ATP2B2 – Calcium-transporting ATPase in Macaca mulatta [F7G366]

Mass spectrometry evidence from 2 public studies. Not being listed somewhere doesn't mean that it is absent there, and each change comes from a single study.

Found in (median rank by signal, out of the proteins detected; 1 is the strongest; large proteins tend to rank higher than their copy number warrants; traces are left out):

* superior temporal gyrus: rank 160 of 6000 (1 study)
* frontal pole: rank 210 of 6000 (1 study)
* supramarginal gyrus: rank 230 of 6200 (1 study)
* skeletal muscle: rank 170 of 2000 (1 study)
* primary visual cortex: rank 160 of 1200 (1 study)
* hypothalamus: rank 430 of 6100 (1 study)
* dorsolateral prefrontal cortex: rank 210 of 1100 (1 study)
* hippocampus: rank 590 of 5800 (1 study)
* entorhinal cortex: rank 410 of 1300 (1 study)